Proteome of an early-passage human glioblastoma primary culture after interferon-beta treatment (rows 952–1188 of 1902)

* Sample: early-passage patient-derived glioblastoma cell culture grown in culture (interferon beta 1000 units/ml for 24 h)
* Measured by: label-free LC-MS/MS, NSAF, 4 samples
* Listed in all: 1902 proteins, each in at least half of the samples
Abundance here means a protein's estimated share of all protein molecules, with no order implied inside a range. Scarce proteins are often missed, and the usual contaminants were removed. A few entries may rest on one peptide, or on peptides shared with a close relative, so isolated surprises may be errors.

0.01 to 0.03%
* ABCF1
* ACADM
* ACIN1
* ACTR3C
* ADD1
* ADH5
* AFAP1
* AGFG1
* AHCY
* AIMP1
* AKR1A1
* ALDH2
* ANXA11
* AP3D1
* API5
* ARHGEF17
* ARMCX3
* ARPC1B
* ARPC5
* ASAP1
* ATP13A1
* ATP5F1D
* ATP6V0D1
* ATP6V1E1
* ATXN2L
* AXL
* BAG2
* BAG3
* BANF1
* BUB3
* CALHM5
* CAP2
* CAPN1
* CBX3
* CD276
* CD99
* CDC42BPB
* CDK5RAP3
* CERS2
* CIRBP
* COX6B1
* CPQ
* CSE1L
* CSNK2A3
* CTSZ
* CYB5R1
* CYFIP1
* CYP51A1
* DAD1
* DECR1
* DEK
* DHCR7
* DLAT
* DNAJC10
* DNAJC5
* DPP7
* DTX3L
* DYNC1LI2
* EIF2S2
* EIF4A2
* EIF5A
* EMC3
* EMC7
* ENPP1
* EPN1
* EPS15L1
* ERAP2
* FAM3C
* FILIP1L
* FKBP2
* FKBP9P1
* FUBP3
* G3BP2
* GGH
* GLB1
* GNA14
* GNB4
* GNG5
* GORASP2
* GREM1
* HACD3
* HADH
* HDAC2
* HLA-B
* HMGA1
* HNRNPUL1
* HSP90AA2P
* ICAM1
* IDH3B
* IFIT2
* ILVBL
* IRAG1
* ITGA2
* IVD
* JAG1
* KARS1
* KCTD12
* KIF5C
* KLC1
* KRT18
* LAMTOR1
* LAMTOR3
* LGMN
* LRPAP1
* LUZP1
* MACROH2A2
* MAGT1
* MBNL1
* MDH1
* MESD
* MICAL2
* MPZL1
* MT-CO2
* NAP1L1
* NDUFA9
* NDUFS2
* NOP58
* NPEPPS
* NPEPPSL1
* NRAS
* NSDHL
* NSUN2
* PA2G4
* PACSIN2
* PAFAH1B1
* PBXIP1
* PC
* PCMT1
* PDHA1
* PGK2
* PHLDB2
* PIEZO1
* PLD3
* PLEKHO2
* PNPLA6
* PNPT1
* POR
* PPFIBP2
* PPIC
* PPP1R12B
* PPP3CA
* PPT1
* PRKACA
* PRMT1
* PRPF6
* PSMA4
* PSMA6
* PSMA7
* PSMB1
* PSMC1
* PSMC5
* PSMD13
* PSMD4
* PSMD6
* PSMD7
* PSME3
* PURB
* PVR
* PXDN
* PXN
* PYCR1
* RAB3B
* RAB5B
* RAB8A
* RANGAP1
* RBM3
* RBM39
* RBMX
* RDH11
* REEP5
* RETSAT
* RHOG
* RMDN1
* RPL13A
* RPL21
* RPL22
* RPL36A
* RPS14
* RPS20
* RPS21
* RPS24
* RPS26P11
* RPS27
* S100A16
* S100A4
* SAMM50
* SDF4
* SEC11A
* SEC24C
* SEC61B
* SEC63
* SEPTIN8
* SH3BGRL
* SLC25A12
* SLC25A4
* SLC2A1
* SNRNP70
* SNRPD2
* SNRPD3
* SNX18
* SNX27
* SOD2
* SPTBN2
* SPTBN4
* SRP72
* SRRM1
* SRRM2
* SRSF6
* SRSF7
* SSBP1
* STAU1
* STIM1
* STING1
* STIP1
* STOML2
* STX12
* TAGLN3
* TBL2
* TCIRG1
* TGFB2
* THY1
* TIMM44
* TM9SF3
* TMED7
* TMEM109
* TMEM165
* TMPO
* TOMM70
* TP53BP1
* TPT1
* TUBB4B
* TWF1
* TXNDC12
* UQCRB
* UQCRH
* USP5
* VAMP3